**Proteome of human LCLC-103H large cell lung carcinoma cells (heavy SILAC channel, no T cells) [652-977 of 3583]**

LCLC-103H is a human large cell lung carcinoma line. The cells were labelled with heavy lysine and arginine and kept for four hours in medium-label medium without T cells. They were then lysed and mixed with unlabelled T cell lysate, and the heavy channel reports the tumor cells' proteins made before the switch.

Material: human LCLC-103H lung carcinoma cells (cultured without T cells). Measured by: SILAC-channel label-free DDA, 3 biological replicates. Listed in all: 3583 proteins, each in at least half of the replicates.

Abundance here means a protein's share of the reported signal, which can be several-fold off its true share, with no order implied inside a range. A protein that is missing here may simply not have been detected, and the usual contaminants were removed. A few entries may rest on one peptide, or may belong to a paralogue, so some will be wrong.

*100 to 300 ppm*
ABCF1; ABRACL; ACAP1; ACOT9; ACP1; ACSL3; ACSL4; ACTR1A; ACTR2; AFG3L2; AGPS; AKR1A1; ALDH7A1; ANP32B; ANP32E; ANXA1; ANXA4; AP2A1; APEX1; ARF4; ARPC1B; ARPC2; ARPC5; ARPC5L; ATAD3A; ATOX1; ATP5F1C; ATP5PB; ATP5PO; ATP6V1A.
BCAS2; BOLA2; BTF3L4; C11orf54; CAT; CAV1; CBR3; CCDC124; CCDC47; CDC5L; CDK5RAP3; CHERP; CHMP4B; CHORDC1; CLINT1; CLTB; CMPK1; CNDP2; CNPY3; COMT; CORO1B; COTL1; COX5B; CSNK2B; CTNNB1; CTNND1; CUTA; DCTN1; DDAH1; DDAH2.
DDOST; DDRGK1; DDT/DDTL; DFFA; DHX15; DLAT; DLST; DNAJC11; DNAJC9; DPY30; DST; DYNLRB1; EDF1; EGFR; EHD1; EIF2A; EIF2S1; EIF2S2; EIF3E; EIF3G; EIF3K; EIF3L; EIF3M; EIF4B; ELAVL1; ELOB; EMD; ERAP1; ERC1; ERGIC1.
FAF2; FAM136A; FAM3C; FARSA; FBL; FH; FKBP1A; FKBP9; FSCN1; GAGE12I/GAGE12G/GAGE12F/…; GBP1; GCN1; GLRX3; GMPS; GNS; GOLGA3; GOT1; GRHPR; GRIPAP1; GRSF1; GSTK1; GSTM3; H3-7; HARS1; HCFC1; HEXIM1; HGS; HMGA1; HMGB3; HMOX2.
HNRNPA0; HSPA4L; IARS2; IMPDH2; IPO7; ITGA3; JPT2; KGD4; KLC1; KPNA4; LACTB; LAMP2; LDLR; LEMD2; LETM1; LIN7C; LRP8; LUZP1; M6PR; MACF1; MAN2B1; MAP1B; MARS1; MCM2; MCM3; MCM4; MCM6; MCM7; MIA3; MIX23.
MMAB; MT-CO2; MTDH; MTPN; MVP; MYBBP1A; MYH10; MYO1C; MYOF; NAA10; NANS; NAP1L4; NCEH1; NDUFB10; NDUFS1; NHP2; NIBAN2; NNMT; NOMO3/NOMO2; NOP56; NPEPPS; NSDHL; NUCB2; NUP155; NUP62; NUP93; OAT; OGDH; OLA1; OTUB1.
OXCT1; P3H1; P4HA2; PACSIN3; PAFAH1B2; PAGE5; PAK2; PCYOX1; PDAP1; PDCD6; PDHA1; PEA15; PFDN2; PFDN5; PGM2; PHPT1; PLOD1; PLXNB2; PMPCA; PMPCB; PNN; POR; PPID; PPME1; PPP1R12A; PPP1R18; PPT1; PRPS1; PSMA2; PSMA3.
PSMB2; PSMB4; PSMB8; PSMB9; PSMD12; PSMD13; PSMD3; PSMD6; PSMD7; PSMD9; PSME3; PTMS; PTRHD1; PUF60; PYCR1; PYGB; PYGL; QKI; RAB14; RAB5C; RALY; RBM14; RCC1; RECQL; RNPS1; RPL10; RPL11; RPL13A; RPL14; RPL19.
RPL21; RPL22; RPL26L1/RPL26; RPL27; RPL27A; RPL29; RPL32; RPL36; RPL8; RPS15; RPS16; RPS27; RPS6; RPS8; RRS1; RSL1D1; RTCB; SAFB; SDHA; SDHB; SEC13; SEC24C; SEC31A; SEC61B; SEPHS1; SEPTIN7; SERPINB6; SFXN1; SH3BGRL3; SMC1A.
SMC3; SNRNP70; SNRPA1; SNRPC; SNW1; SNX3; SON; SRI; SRSF10; SSR4; STAT1; STAU1; STMN1; STX4; STX7; SUCLG2; SUMO2; SUPT16H; SURF4; SYNJ2BP; SYPL1; TAP1; TAP2; TAPBP; TARDBP; TCERG1; TFG; TIMM8A; TIMM9; TJP1.
TMED10; TMEM43; TMX1; TOR1AIP1; TP53BP1; TRAF1; TRIM25; TRIP10; TTC1; TUBA1A; TXNDC17; U2AF2; UBE2I; UBE2V2; UBQLN2; UCHL3; UGGT1; UQCRB; UQCRFS1/UQCRFS1P1; USP14; USP9X; UTRN; VDAC3; XPO5; YBX3; ZNF185.